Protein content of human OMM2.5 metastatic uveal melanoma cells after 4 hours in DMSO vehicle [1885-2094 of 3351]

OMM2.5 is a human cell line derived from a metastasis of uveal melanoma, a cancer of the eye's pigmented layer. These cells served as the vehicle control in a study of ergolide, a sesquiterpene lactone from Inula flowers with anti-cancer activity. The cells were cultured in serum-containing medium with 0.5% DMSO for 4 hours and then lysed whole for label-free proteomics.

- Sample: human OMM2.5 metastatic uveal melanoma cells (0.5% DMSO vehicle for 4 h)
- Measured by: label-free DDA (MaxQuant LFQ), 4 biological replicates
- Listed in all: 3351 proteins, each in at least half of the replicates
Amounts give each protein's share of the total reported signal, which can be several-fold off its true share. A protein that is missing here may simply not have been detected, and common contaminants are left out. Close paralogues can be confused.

gene name,protein id,share (ppm)
ARFIP1,P53367,65
UFL1,O94874,65
FIP1L1,Q6UN15,65
MAGT1,Q9H0U3,64
GM2A,P17900,64
MRPL41,Q8IXM3,64
COMMD4,Q9H0A8,64
TRIM23,P36406,64
PUM3,Q15397,64
KIF2A,O00139,64
ZNF326,Q5BKZ1,64
ARMC9,Q7Z3E5,64
MTX2,O75431,64
MFAP1,P55081,64
UBE2G2,P60604,64
PPIE,Q9UNP9,64
GALM,Q96C23,64
GGA1,Q9UJY5,64
UAP1L1,Q3KQV9,64
CBS,P35520,64
RMDN3,Q96TC7,64
GORASP2,Q9H8Y8,63
HAGH,Q16775,63
HAT1,O14929,63
RNASEH2A,O75792,63
ARIH1,Q9Y4X5,63
COMMD8,Q9NX08,63
FKBP7,Q9Y680,63
FLOT2,Q14254,63
FHL2,Q14192,63
RALA,P11233,63
EIF2B1,Q14232,63
NHERF1,O14745,63
DHX36,Q9H2U1,63
PDCD10,Q9BUL8,63
MAVS,Q7Z434,63
ARFGAP1,Q8N6T3,63
DBR1,Q9UK59,63
XPO7,Q9UIA9,63
EML2,O95834,63
NLN,Q9BYT8,62
ILKAP,Q9H0C8,62
PSMB3,P49720,62
BAG3,O95817,62
MRPL24,Q96A35,62
SLC4A1AP,Q9BWU0,62
FHIP2A,Q5W0V3,62
CTBP1,Q13363,62
FHL1,Q5JXI8,62
HPF1,Q9NWY4,62
PAPSS1,O43252,62
BPHL,Q86WA6,62
MRPL11,Q9Y3B7,62
RRAGC/RRAGD,Q9HB90,62
NUP214,P35658,61
SPECC1L,Q69YQ0,61
RHOG,P84095,61
CIP2A,Q8TCG1,61
SAFB2,Q14151,61
PDK3,Q15120,61
PPM1B,O75688,61
CARM1,Q86X55,61
LYAR,Q9NX58,61
SUMO1/SUMO1P1,P63165,60
STX3,Q13277,60
VAC14,Q08AM6,60
LZIC,Q8WZA0,60
ADI1,Q9BV57,60
BRK1,Q8WUW1,60
PCYT2,Q99447,60
CTNNB1,P35222,60
PSAP,P07602,60
UBA5,Q9GZZ9,60
ATP1B1,P05026,60
EPHX1,P07099,60
POLR2J3/POLR2J2/POLR2J,Q9H1A7,60
COPS7A,Q9UBW8,60
MAP2K6,P52564,60
STAT3,A0A7I2V395,60
SNRPN/SNRPB,P63162,60
DNAJC13,O75165,60
CLCN7,P51798,59
EMG1,Q92979,59
STRN,O43815,59
CRYZ,Q08257,59
SNX27,Q96L92,59
ARHGAP17,Q68EM7,59
HSPA13,P48723,59
PHIP,Q8WWQ0,59
RNMT,O43148,59
ERLIN1,O75477,59
CRTAP,O75718,59
CUL3,Q13618,59
ATP6AP1,Q15904,59
EDC3,Q96F86,59
FKBP14,Q9NWM8,59
NUP58,Q9BVL2,59
LEMD3,Q9Y2U8,59
MAPKAPK3,Q16644,59
JPT1,Q9UK76,59
RPAP3,Q9H6T3,59
FNBP1L,Q5T0N5,58
PRMT5,O14744,58
SLC25A12,O75746,58
SMC5,Q8IY18,58
TMX2,Q9Y320,58
NUP133,Q8WUM0,58
INTS14,Q96SY0,58
NDUFB8,O95169,58
ABCD3,P28288,58
GPM6A,P51674,58
CYFIP1,Q7L576,58
PRPF31,Q8WWY3,58
DYNC1LI2,O43237,58
NCSTN,Q92542,58
CHAMP1,Q96JM3,58
EIF4A2,Q14240,58
PPP6R3,Q5H9R7,58
TRIM2,Q9C040,58
TBC1D15,Q8TC07,58
PPIH,O43447,58
HSPB2,Q16082,58
RNF40,O75150,58
CCDC93,Q567U6,58
SH3GLB1,Q9Y371,57
DIS3,Q9Y2L1,57
UFD1,Q92890,57
HTATSF1,O43719,57
PAIP2,Q9BPZ3,57
RNASEH2B,Q5TBB1,57
PLEKHO2,Q8TD55,57
CD2BP2,O95400,57
VTA1,Q9NP79,57
ATP6V1D,Q9Y5K8,57
MPST,P25325,57
SELENOF,O60613,57
RFC5,P40937,57
TBL1XR1/TBL1X,Q9BZK7,57
MAPRE3,Q9UPY8,57
GOLGB1,Q14789,57
SNX9,Q9Y5X1,57
CORO7,P57737,57
PHF6,Q8IWS0,57
HEBP2,Q9Y5Z4,56
RHOT2,Q8IXI1,56
NOL9,Q5SY16,56
CPT2,P23786,56
RBM12B,Q8IXT5,56
PDCD4,Q53EL6,56
MRPL38,Q96DV4,56
ARF6,P62330,56
DTD1,Q8TEA8,56
NDUFAF4,Q9P032,56
GMPPA,Q96IJ6,56
ATP7A,Q04656,56
TRIM26,Q12899,56
ANKRD28,O15084,56
POLDIP3,Q9BY77,56
NDUFB9,Q9Y6M9,56
AP3M1,Q9Y2T2,56
ZC3H15,Q8WU90,56
NRDC,O43847,56
SMCHD1,A6NHR9,56
HSBP1,O75506,56
VPS13C,Q709C8,56
ISCU,Q9H1K1,56
MSTO1,Q9BUK6,55
HOOK3,Q86VS8,55
ARMC6,Q6NXE6,55
FXR2,P51116,55
MITF,O75030,55
RAB13,P51153,55
QRICH1,Q2TAL8,55
IVD,P26440,55
VPS36,Q86VN1,55
DNAJA3,Q96EY1,55
PDCD11,Q14690,55
NKRF,O15226,55
SYPL1,Q16563,55
NQO2,P16083,55
NUDT9,Q9BW91,55
EXOC3,O60645,55
NCBP2,P52298,55
DEGS1,O15121,55
POLR2C,P19387,55
AP1G1,O43747,55
SNRNP40,Q96DI7,55
DDI2,Q5TDH0,55
ERI1,Q8IV48,55
AKAP8,O43823,55
NUP37,Q8NFH4,55
NELFE,P18615,55
TACC1,O75410,54
SKIC3,Q6PGP7,54
ARHGEF7,Q14155,54
CAP2,P40123,54
UBQLN2,Q9UHD9,54
BPNT2,Q9NX62,54
GTPBP10,A4D1E9,54
FMR1,G3V0J0,54
TRMT6,Q9UJA5,54
UTP20,O75691,54
NEDD4L,Q96PU5,54
GTF2B,Q00403,54
MRPL48,Q96GC5,54
POLR1F,Q3B726,54
EDF1,O60869,54
ACOT9,Q9Y305,54
DNTTIP2,Q5QJE6,54
ESF1,Q9H501,54